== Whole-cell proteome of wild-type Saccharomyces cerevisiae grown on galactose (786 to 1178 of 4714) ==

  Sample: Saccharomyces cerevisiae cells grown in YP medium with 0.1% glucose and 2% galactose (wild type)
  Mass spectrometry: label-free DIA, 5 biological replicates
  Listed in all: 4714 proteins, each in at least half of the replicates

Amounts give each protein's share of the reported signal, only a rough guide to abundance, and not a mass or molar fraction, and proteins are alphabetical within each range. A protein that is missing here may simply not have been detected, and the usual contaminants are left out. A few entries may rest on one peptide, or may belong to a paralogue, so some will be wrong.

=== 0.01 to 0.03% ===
AAP1 (Alanine/arginine aminopeptidase) [P37898]; ADE17/ADE16 (Bifunctional purine biosynthesis protein ADE17) [P38009]; ADE4 (Amidophosphoribosyltransferase) [P04046]; AIM17 (Probable oxidoreductase AIM17) [P23180]; AIM24 (Altered inheritance of mitochondria protein 24, mitochondrial) [P47127]; AIM36 (Altered inheritance of mitochondria protein 36, mitochondrial) [Q03798]; AIM41 (Altered inheritance of mitochondria protein 41, mitochondrial) [Q12032]; AIM46 (Altered inheritance of mitochondria protein 46, mitochondrial) [P38885]; AIM9 (Altered inheritance of mitochondria protein 9, mitochondrial) [P40053]; AIP1 (Actin-interacting protein 1) [P46680]; ALG9 (Alpha-1,2-mannosyltransferase ALG9) [P53868]; APC1 (Anaphase-promoting complex subunit 1) [P53886]; APL4 (AP-1 complex subunit gamma-1) [Q12028]; ARC18 (Actin-related protein 2/3 complex subunit 3) [Q05933]; ARG3 (Ornithine carbamoyltransferase) [P05150].
ARG8 (Acetylornithine aminotransferase, mitochondrial) [P18544]; ARL1 (ADP-ribosylation factor-like protein 1) [P38116]; ARP9 (Actin-like protein ARP9) [Q05123]; ARX1 (Probable metalloprotease ARX1) [Q03862]; ASP1 (L-asparaginase 1) [P38986]; ATG44 (Mitofissin) [Q2V2P4]; ATP11 (Protein ATP11, mitochondrial) [P32453]; ATP15 (ATP synthase subunit epsilon, mitochondrial) [P21306]; BBC1 (Myosin tail region-interacting protein MTI1) [P47068]; BCP1 (Protein BCP1) [Q06338]; BET3 (Trafficking protein particle complex subunit BET3) [P36149]; BI3 (Cytochrome b mRNA maturase bI3) [Q9ZZW7]; BNA1 (3-hydroxyanthranilate 3,4-dioxygenase) [P47096]; BNA3 (Probable kynurenine--oxoglutarate transaminase BNA3) [P47039]; BNA6 (Nicotinate-nucleotide pyrophosphorylase [carboxylating]) [P43619].
CAF20 (Cap-associated protein CAF20) [P12962]; CAR1 (Arginase) [P00812]; CBC2 (Nuclear cap-binding protein subunit 2) [Q08920]; CBF1 (Centromere-binding protein 1) [P17106]; CBP3 (Protein CBP3, mitochondrial) [P21560]; CBP6 (Cytochrome B pre-mRNA-processing protein 6) [P07253]; CDC10 (Cell division control protein 10) [P25342]; CDC11 (Cell division control protein 11) [P32458]; CDC21 (Thymidylate synthase) [P06785]; CDC34 (Ubiquitin-conjugating enzyme E2-34 kDa) [P14682]; CDC37 (Hsp90 co-chaperone Cdc37) [P06101]; CIC1 (Proteasome-interacting protein CIC1) [P38779]; CIR1 (Probable electron transfer flavoprotein subunit beta) [P42940]; CIR2 (Probable electron transfer flavoprotein-ubiquinone oxidoreductase, mitochondrial) [Q08822]; CKA2 (Casein kinase II subunit alpha') [P19454].
COQ1 (Hexaprenyl pyrophosphate synthase, mitochondrial) [P18900]; CPR3 (Peptidyl-prolyl cis-trans isomerase C, mitochondrial) [P25719]; CRH1 (Congo red hypersensitive protein 1) [P53301]; CRM1 (Exportin-1) [P30822]; DBP9 (ATP-dependent RNA helicase DBP9) [Q06218]; DCS1 (m7GpppX diphosphatase) [Q06151]; DDP1 (Diphosphoinositol polyphosphate phosphohydrolase DDP1) [Q99321]; DNM1 (Dynamin-related protein DNM1) [P54861]; DOT5 (Peroxiredoxin DOT5) [P40553]; DPH2 (2-(3-amino-3-carboxypropyl)histidine synthase subunit 2) [P32461]; DUT1 (Deoxyuridine 5'-triphosphate nucleotidohydrolase) [P33317]; EBP2 (rRNA-processing protein EBP2) [P36049]; EDE1 (EH domain-containing and endocytosis protein 1) [P34216]; EFM5 (Protein-lysine N-methyltransferase EFM5) [P53200]; EHT1 (Medium-chain fatty acid ethyl ester synthase/esterase 2) [P38295].
EMG1 (Ribosomal RNA small subunit methyltransferase NEP1) [Q06287]; EMP47 (Protein EMP47) [P43555]; ENA1/ENA5 (Sodium/potassium exporting P-type ATPase 1) [P13587]; ENT2 (Epsin-2) [Q05785]; ENT3 (Epsin-3) [P47160]; ERB1 (Ribosome biogenesis protein ERB1) [Q04660]; ERG1 (Squalene epoxidase ERG1) [P32476]; ERG2 (C-8 sterol isomerase ERG2) [P32352]; ERG26 (Sterol-4-alpha-carboxylate 3-dehydrogenase ERG26, decarboxylating) [P53199]; ERG27 (3-keto-steroid reductase ERG27) [Q12452]; ERG28 (Ergosterol biosynthetic protein 28) [P40030]; ERG4 (Delta(24(24(1)))-sterol reductase ERG4) [P25340]; ERG8 (Phosphomevalonate kinase) [P24521]; ERP2 (Protein ERP2) [P39704]; ERP4 (Protein ERP4) [Q12450].
ERV25 (Endoplasmic reticulum vesicle protein 25) [P54837]; ERV29 (ER-derived vesicles protein ERV29) [P53337]; ESS1 (Peptidyl-prolyl cis-trans isomerase ESS1) [P22696]; ETR1 (Enoyl-[acyl-carrier-protein] reductase, mitochondrial) [P38071]; EXG1 (Glucan 1,3-beta-glucosidase I/II) [P23776]; FET3 (Iron transport multicopper oxidase FET3) [P38993]; FIS1 (Mitochondrial fission 1 protein) [P40515]; FMP41 (Oxaloacetate tautomerase FMP41, mitochondrial) [P53889]; FMP52 (Protein FMP52, mitochondrial) [P40008]; FPR4 (FK506-binding protein 4) [Q06205]; FRD1 (Fumarate reductase 1) [P32614]; FSF1 (Sideroflexin FSF1) [Q12029]; GAL80 (Galactose/lactose metabolism regulatory protein GAL80) [P04387]; GBP2 (Serine/arginine (SR)-type shuttling mRNA binding protein GBP2) [P25555]; GCD7 (Translation initiation factor eIF2B subunit beta) [P32502].
GCN20 (Protein GCN20) [P43535]; GDA1 (Guanosine-diphosphatase) [P32621]; GET2 (Golgi to ER traffic protein 2) [P40056]; GET4 (Golgi to ER traffic protein 4) [Q12125]; GLC3 (1,4-alpha-glucan-branching enzyme) [P32775]; GLO2 (Hydroxyacylglutathione hydrolase, cytoplasmic isozyme) [Q05584]; GLO3 (ADP-ribosylation factor GTPase-activating protein GLO3) [P38682]; GLT1 (Glutamate synthase [NADH]) [Q12680]; GOS1 (Golgi SNAP receptor complex member 1) [P38736]; GPI16 (GPI transamidase component GPI16) [P38875]; GPT2 (Glycerol-3-phosphate O-acyltransferase 2) [P36148]; GRE2 (NADPH-dependent methylglyoxal reductase GRE2) [Q12068]; GRX2 (Glutaredoxin-2) [P17695]; GRX4/GRX3 (Monothiol glutaredoxin-4) [P32642]; GSH2 (Glutathione synthetase GSH2) [Q08220].
GSY2 (Glycogen [starch] synthase isoform 2) [P27472]; HAM1 (Inosine triphosphate pyrophosphatase) [P47119]; HAS1 (ATP-dependent RNA helicase HAS1) [Q03532]; HEK2 (Heterogeneous nuclear rnp K-like protein 2) [P38199]; HEM15 (Ferrochelatase, mitochondrial) [P16622]; HEM2 (Delta-aminolevulinic acid dehydratase) [P05373]; HEM3 (Porphobilinogen deaminase) [P28789]; HFD1 (Fatty aldehyde dehydrogenase HFD1) [Q04458]; HGH1 (Protein HGH1) [P48362]; HHO1 (Histone H1) [P53551]; HIS7 (Imidazole glycerol phosphate synthase hisHF) [P33734]; HMF1 (Protein HMF1) [P40037]; HMG1 (3-hydroxy-3-methylglutaryl-coenzyme A reductase 1) [P12683]; HMT1 (Protein arginine N-methyltransferase 1) [P38074]; HNT1 (Adenosine 5'-monophosphoramidase HNT1) [Q04344].
HOG1 (Mitogen-activated protein kinase HOG1) [P32485]; HXT7 (High-affinity hexose transporter HXT7) [P39004]; IES1 (Ino eighty subunit 1) [P43579]; IMG2 (Large ribosomal subunit protein mL49) [P25642]; INH1 (F(1)-ATPase inhibitor IF(1), mitochondrial) [P01097]; IRC24 (Benzil reductase ((S)-benzoin forming) IRC24) [P40580]; KRE2 (Glycolipid 2-alpha-mannosyltransferase) [P27809]; KRE6 (Beta-glucan synthesis-associated protein KRE6) [P32486]; KRI1 (Protein KRI1) [P42846]; LAP2 (Leucine aminopeptidase 2) [Q10740]; LCB1 (Serine palmitoyltransferase 1) [P25045]; LEU9 (2-isopropylmalate synthase 2, mitochondrial) [Q12166]; LOC1 (60S ribosomal subunit assembly/export protein LOC1) [P43586]; LSM2 (LSM complex subunit LSM2) [P38203]; LSM7 (LSM complex subunit LSM7) [P53905].
LSO2 (Protein LSO2) [Q3E772]; LYS4 (Homoaconitase, mitochondrial) [P49367]; MAP1 (Methionine aminopeptidase 1) [Q01662]; MCM5 (Minichromosome maintenance protein 5) [P29496]; MDJ1 (DnaJ homolog 1, mitochondrial) [P35191]; MDM38 (Mitochondrial distribution and morphology protein 38) [Q08179]; MDY2 (Ubiquitin-like protein MDY2) [Q12285]; MGM101 (Mitochondrial genome maintenance protein MGM101) [P32787]; MIC12 (MICOS complex subunit MIC12) [P38341]; MIC26 (MICOS subunit MIC26) [P50087]; MIS1 (C-1-tetrahydrofolate synthase, mitochondrial) [P09440]; MNN5 (Alpha-1,2-mannosyltransferase MNN5) [P46982]; MNP1 (Large ribosomal subunit protein bL12m) [P53163]; MOB2 (CBK1 kinase activator protein MOB2) [P43563]; MRP13 (Small ribosomal subunit protein mS27) [P12686].
MRP21 (Small ribosomal subunit protein bS21m) [P38175]; MRP4 (Small ribosomal subunit protein uS2m) [P32902]; MRP51 (Small ribosomal subunit protein bS1m) [Q02950]; MRP7 (Large ribosomal subunit protein bL27m) [P12687]; MRPL1 (Large ribosomal subunit protein uL1m) [Q04599]; MRPL28 (Large ribosomal subunit protein mL40) [P36527]; MRPL3 (Large ribosomal subunit protein mL44) [P36516]; MRPL35 (Large ribosomal subunit protein mL38) [Q06678]; MRPL36 (Large ribosomal subunit protein bL31m) [P36531]; MRPL39 (Large ribosomal subunit protein bL33m) [P36533]; MRPL4 (Large ribosomal subunit protein uL29m) [P36517]; MRPS12 (Small ribosomal subunit protein uS12m) [P53732]; MRPS16 (Small ribosomal subunit protein bS16m) [Q02608]; MRPS17 (Small ribosomal subunit protein uS17m) [Q03246]; MRPS35 (Small ribosomal subunit protein mS45) [P53292].
MRPS5 (Small ribosomal subunit protein uS5m) [P33759]; MRPS8 (Small ribosomal subunit protein uS8m) [Q03799]; MSC1 (Meiotic sister chromatid recombination protein 1) [Q03104]; MSC7 (Putative aldehyde dehydrogenase-like protein YHR039C) [P38694]; MSS51 (Protein MSS51, mitochondrial) [P32335]; MTC1 (Maintenance of telomere capping protein 1) [P47018]; MYO3/MYO5 (Myosin-3) [P36006]; NAB3 (Nuclear polyadenylated RNA-binding protein 3) [P38996]; NAM9 (Small ribosomal subunit protein uS4m) [P27929]; NAT1 (N-terminal acetyltransferase A complex subunit NAT1) [P12945]; NCL1 (Multisite-specific tRNA:(cytosine-C(5))-methyltransferase) [P38205]; NIC96 (Nucleoporin NIC96) [P34077]; NOP12 (Nucleolar protein 12) [Q08208]; NOP7 (Pescadillo homolog) [P53261]; NSA2 (Ribosome biogenesis protein NSA2) [P40078].
NTF2 (Nuclear transport factor 2) [P33331]; NUC1 (Mitochondrial nuclease) [P08466]; NUP2 (Nucleoporin NUP2) [P32499]; ODC1 (Mitochondrial 2-oxodicarboxylate carrier 1) [Q03028]; ODC2 (Mitochondrial 2-oxodicarboxylate carrier 2) [Q99297]; OLE1 (Acyl-CoA desaturase 1) [P21147]; ORM1/ORM2 (Protein ORM1) [P53224]; OSH7/OSH6 (Oxysterol-binding protein homolog 7) [P38755]; OST3 (Dolichyl-diphosphooligosaccharide--protein glycosyltransferase subunit 3) [P48439]; OYE3/OYE2 (NADPH dehydrogenase 3) [P41816]; PAN5 (2-dehydropantoate 2-reductase) [P38787]; PAT1 (Deadenylation-dependent mRNA-decapping factor PAT1) [P25644]; PBI2 (Protease B inhibitor 2) [P0CT04]; PBP1 (PAB1-binding protein 1) [P53297]; PCM1 (Phosphoacetylglucosamine mutase) [P38628].
PDR5 (Pleiotropic ABC efflux transporter of multiple drugs) [P33302]; PET10 (Protein PET10) [P36139]; PET123 (Small ribosomal subunit protein mS26) [P17558]; PHO13 (4-nitrophenylphosphatase) [P19881]; PHO85 (Cyclin-dependent protein kinase PHO85) [P17157]; PIM1 (Lon protease homolog, mitochondrial) [P36775]; PLB1 (Lysophospholipase 1) [P39105]; PLP2 (Phosducin-like protein 2) [Q12017]; PMR1 (Calcium-transporting ATPase 1) [P13586]; PMT1 (Dolichyl-phosphate-mannose--protein mannosyltransferase 1) [P33775]; PMT2 (Dolichyl-phosphate-mannose--protein mannosyltransferase 2) [P31382]; PNO1 (Pre-rRNA-processing protein PNO1) [Q99216]; POB3 (FACT complex subunit POB3) [Q04636]; PPA2 (Inorganic pyrophosphatase, mitochondrial) [P28239]; PPH21 (Serine/threonine-protein phosphatase PP2A-1 catalytic subunit) [P23594].
PPX1 (Polyphosphatase) [P38698]; PRC1 (Carboxypeptidase Y) [P00729]; PRD1 (Saccharolysin) [P25375]; PRE3 (Proteasome subunit beta type-1) [P38624]; PRP43 (Pre-mRNA-splicing factor ATP-dependent RNA helicase PRP43) [P53131]; PRS2 (Ribose-phosphate pyrophosphokinase 2) [P38620]; PRS5 (Ribose-phosphate pyrophosphokinase 5) [Q12265]; PSG1 (PMA1 stabilization in the Golgi protein 1) [P36081]; PTC3/PTC2 (Protein phosphatase 2C homolog 3) [P34221]; PUF3 (mRNA-binding protein PUF3) [Q07807]; PUP1 (Proteasome subunit beta type-2) [P25043]; PUT2 (Delta-1-pyrroline-5-carboxylate dehydrogenase, mitochondrial) [P07275]; PWP1 (Periodic tryptophan protein 1) [P21304]; QCR10 (Cytochrome b-c1 complex subunit 10, mitochondrial) [P37299]; RAS1 (Ras-like protein 1) [P01119].
RBD2 (Rhomboid-type serine protease 2) [Q12270]; RCF1 (Respiratory supercomplex factor 1, mitochondrial) [Q03713]; RCK2 (Serine/threonine-protein kinase RCK2) [P38623]; REB1 (DNA-binding protein REB1) [P21538]; RET3 (Coatomer subunit zeta) [P53600]; RFA1 (Replication factor A protein 1) [P22336]; RGI1 (Respiratory growth induced protein 1) [P40043]; RIB3 (3,4-dihydroxy-2-butanone 4-phosphate synthase) [Q99258]; RIM2 (Mitochondrial pyrimidine nucleotide transporter RIM2) [P38127]; RIO2 (Serine/threonine-protein kinase RIO2) [P40160]; RKI1 (Ribose-5-phosphate isomerase) [Q12189]; RKM3 (Ribosomal lysine N-methyltransferase 3) [P38222]; RLP24 (Ribosome biogenesis protein RLP24) [Q07915]; RPA135 (DNA-directed RNA polymerase I subunit RPA135) [P22138]; RPA190 (DNA-directed RNA polymerase I subunit RPA190) [P10964].
RPA34 (DNA-directed RNA polymerase I subunit RPA34) [P47006]; RPA43 (DNA-directed RNA polymerase I subunit RPA43) [P46669]; RPB4 (DNA-directed RNA polymerase II subunit RPB4) [P20433]; RPB5 (DNA-directed RNA polymerases I, II, and III subunit RPABC1) [P20434]; RPC40 (DNA-directed RNA polymerases I and III subunit RPAC1) [P07703]; RPD3 (Histone deacetylase RPD3) [P32561]; RPL37B (Large ribosomal subunit protein eL37B) [P51402]; RPL39 (Large ribosomal subunit protein eL39) [P04650]; RPN10 (26S proteasome regulatory subunit RPN10) [P38886]; RPN9 (26S proteasome regulatory subunit RPN9) [Q04062]; RPO21 (DNA-directed RNA polymerase II subunit RPB1) [P04050]; RRP3 (ATP-dependent rRNA helicase RRP3) [P38712]; RRP5 (rRNA biogenesis protein RRP5) [Q05022]; RSC58 (Chromatin structure-remodeling complex protein RSC58) [Q07979]; RSC9 (Chromatin structure-remodeling complex subunit RSC9) [Q03124].
RSM10 (Small ribosomal subunit protein uS10m) [Q03201]; RSM18 (Small ribosomal subunit protein bS18m) [P40033]; RSM24 (Small ribosomal subunit protein mS35) [Q03976]; RSM25 (Small ribosomal subunit protein mS23) [P40496]; RSM7 (Small ribosomal subunit protein uS7m) [P47150]; RSP5 (E3 ubiquitin-protein ligase RSP5) [P39940]; RTG2 (Retrograde regulation protein 2) [P32608]; RVS167 (Reduced viability upon starvation protein 167) [P39743]; SAC1 (Phosphatidylinositol-3-phosphatase SAC1) [P32368]; SBH2 (Protein transport protein SBH2) [P52871]; SDH4 (Succinate dehydrogenase [ubiquinone] cytochrome b small subunit, mitochondrial) [P37298]; SDS23 (Protein SDS23) [P53172]; SDS24 (Protein SDS24) [P38314]; SEC16 (COPII coat assembly protein SEC16) [P48415]; SEC17 (Alpha-soluble NSF attachment protein) [P32602].
SEC18 (Vesicular-fusion protein SEC18) [P18759]; SEC62 (Translocation protein SEC62) [P21825]; SEH1 (Nucleoporin SEH1) [P53011]; SER1 (Phosphoserine aminotransferase) [P33330]; SER33 (D-3-phosphoglycerate dehydrogenase 2) [P40510]; SFH5 (Phosphatidylinositol transfer protein SFH5) [P47008]; SFT2 (Protein transport protein SFT2) [P38166]; SHB17 (Sedoheptulose 1,7-bisphosphatase) [P36136]; SHE10 (Outer spore wall assembly protein SHE10) [P53075]; SHR3 (Secretory component protein SHR3) [Q02774]; SHS1 (Seventh homolog of septin 1) [Q07657]; SLA2 (Protein SLA2) [P33338]; SLC1 (1-acyl-sn-glycerol-3-phosphate acyltransferase) [P33333]; SNA3 (Protein SNA3) [P14359]; SNC1/SNC2 (Synaptobrevin homolog 1) [P31109].
SNF4 (5'-AMP-activated protein kinase subunit gamma) [P12904]; SNQ2/PDR10/PDR12 (Protein SNQ2) [P32568]; SOK2 (Protein SOK2) [P53438]; SPB1 (27S pre-rRNA (guanosine(2922)-2'-O)-methyltransferase) [P25582]; SPT15 (TATA-box-binding protein) [P13393]; SPT16 (FACT complex subunit SPT16) [P32558]; SPT5 (Transcription elongation factor SPT5) [P27692]; SQT1 (Ribosome assembly protein SQT1) [P35184]; SRP14 (Signal recognition particle subunit SRP14) [P38985]; SRP54 (Signal recognition particle subunit SRP54) [P20424]; SRP68 (Signal recognition particle subunit SRP68) [P38687]; STE24 (CAAX prenyl protease 1) [P47154]; STO1 (Nuclear cap-binding protein complex subunit 1) [P34160]; STT3 (Dolichyl-diphosphooligosaccharide--protein glycosyltransferase subunit STT3) [P39007]; SUB1 (RNA polymerase II transcriptional coactivator SUB1) [P54000].
SWP1 (Dolichyl-diphosphooligosaccharide--protein glycosyltransferase subunit SWP1) [Q02795]; SYP1 (Suppressor of yeast profilin deletion) [P25623]; TCB1 (Tricalbin-1) [Q12466]; TCB3 (Tricalbin-3) [Q03640]; TCD2 (tRNA threonylcarbamoyladenosine dehydratase 2) [P36101]; TFS1 (Carboxypeptidase Y inhibitor) [P14306]; TIF4632 (Eukaryotic initiation factor 4F subunit p130) [P39936]; TIM11 (ATP synthase subunit e, mitochondrial) [P81449]; TIM50 (Mitochondrial import inner membrane translocase subunit TIM50) [Q02776]; TMT1 (Trans-aconitate 3-methyltransferase) [P32643]; TOR2 (Serine/threonine-protein kinase TOR2) [P32600]; TPD3 (Protein phosphatase PP2A regulatory subunit A) [P31383]; TRM8 (tRNA (guanine-N(7)-)-methyltransferase) [Q12009]; TSL1 (Trehalose synthase complex regulatory subunit TSL1) [P38427]; TWF1 (Twinfilin-1) [P53250].
UBC13 (Ubiquitin-conjugating enzyme E2 13) [P52490]; URA3 (Orotidine 5'-phosphate decarboxylase) [P03962]; URA7 (CTP synthase 1) [P28274]; UTH1 (Probable secreted beta-glucosidase UTH1) [P36135]; UTP15 (U3 small nucleolar RNA-associated protein 15) [Q04305]; UTR2 (Congo red hypersensitive protein 2) [P32623]; VAC8 (Vacuolar protein 8) [P39968]; VMA5 (V-type proton ATPase subunit C) [P31412]; VMA7 (V-type proton ATPase subunit F) [P39111]; VMA8 (V-type proton ATPase subunit D) [P32610]; VMA9 (V-type proton ATPase subunit e) [Q3E7B6]; VPS74 (Vacuolar protein sorting-associated protein 74) [Q06385]; VTI1 (t-SNARE VTI1) [Q04338]; XRN1 (5'-3' exoribonuclease 1) [P22147]; YBT1 (ATP-dependent bile acid permease) [P32386].
YCK2 (Casein kinase I homolog 2) [P23292]; YDL086W (Putative carboxymethylenebutenolidase) [Q07505]; YET1 (Endoplasmic reticulum transmembrane protein 1) [P35723]; YGL117W (Uncharacterized protein YGL117W) [P53133]; YGR266W (Uncharacterized protein YGR266W) [P53326]; YHR097C (Uncharacterized protein YHR097C) [P38809]; YHR112C (Uncharacterized trans-sulfuration enzyme YHR112C) [P38716]; YIM1 (Protein YIM1) [P28625]; YIP3 (Prenylated Rab acceptor 1) [P53633]; YJL055W (LOG family protein YJL055W) [P47044]; YJR142W (Uncharacterized protein YJR142W) [P47173]; YKL033W-A (Probable pseudouridine-5'-phosphatase YKL033W-A) [Q86ZR7]; YKR018C (IML2-like protein YKR018C) [P36114]; YLH47 (LETM1 domain-containing protein YLH47, mitochondrial) [Q06493]; YLR257W (Uncharacterized protein YLR257W) [Q06146].
YMC1 (Mitochondrial glycine transporter YMC1) [P32331]; YME1 (Mitochondrial inner membrane i-AAA protease supercomplex subunit YME1) [P32795]; YMR027W (Damage-control phosphatase YMR027W) [Q04371]; YMR090W (UPF0659 protein YMR090W) [Q04304]; YMR31 (Alpha-ketoglutarate dehydrogenase subunit 4, mitochondrial) [P19955]; YNR034W-A (Uncharacterized protein YNR034W-A) [Q3E841]; YOP1 (Protein YOP1) [Q12402]; YOR131C (Uncharacterized hydrolase YOR131C) [Q12486]; YOR283W (Broad-specificity phosphatase YOR283W) [Q12040]; YOS1 (Protein transport protein YOS1) [Q3E834]; YPK1 (Serine/threonine-protein kinase YPK1) [P12688]; YPQ1 (Vacuolar lysine transporter YPQ1) [Q12010]; YPR078C (Uncharacterized protein YPR078C) [Q06813]; YPR127W (Putative pyridoxal reductase) [Q06494]; YPT52 (GTP-binding protein YPT52) [P36018].
YSC84/LSB3 (Protein YSC84) [P32793]; YTM1 (Ribosome biogenesis protein YTM1) [Q12024]; ZPR1 (Zinc finger chaperone ZPR1) [P53303]; ZRC1 (Vacuolar zinc transporter ZRC1) [P20107].

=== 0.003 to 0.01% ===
CAJ1 (Protein CAJ1) [P39101]; CKB1 (Casein kinase II subunit beta) [P43639]; CPT1 (Cholinephosphotransferase 1) [P17898]; DOG2 (2-deoxyglucose-6-phosphate phosphatase 2) [P38773]; DPL1 (Sphingosine-1-phosphate lyase) [Q05567]; EMC1 (ER membrane protein complex subunit 1) [P25574]; FRA1 (Putative Xaa-Pro aminopeptidase FRA1) [Q07825]; GSC2 (1,3-beta-glucan synthase component GSC2) [P40989]; HXT5/HXT6/HXT7 (Probable glucose transporter HXT5) [P38695]; LAG1 (Ceramide synthase LAG1) [P38703]; MCM1 (Pheromone receptor transcription factor) [P11746]; MDG1 (Signal transduction protein MDG1) [P53885]; NOG2 (Nucleolar GTP-binding protein 2) [P53742]; NOP14 (Nucleolar complex protein 14) [Q99207]; NOP15 (Ribosome biogenesis protein 15) [P53927]; POL1 (DNA polymerase alpha catalytic subunit A) [P13382]; PTC2 (Protein phosphatase 2C homolog 2) [P39966]; QCR6 (Cytochrome b-c1 complex subunit 6, mitochondrial) [P00127]; RER1 (Protein RER1) [P25560]; SCD6 (Protein SCD6) [P45978]; SLF1 (Protein SLF1) [Q12034]; SPN1 (Transcription factor SPN1) [Q06505]; SRP21 (Signal recognition particle subunit SRP21) [P32342]; SSA4 (Heat shock protein SSA4) [P22202].
URA8 (CTP synthase 2) [P38627]; XPT1 (Xanthine phosphoribosyltransferase 1) [P47165]; YBR056W (Uncharacterized glycosyl hydrolase YBR056W) [P38081]; YCF1 (Metal resistance protein YCF1) [P39109]; YML131W (Uncharacterized membrane protein YML131W) [Q03102].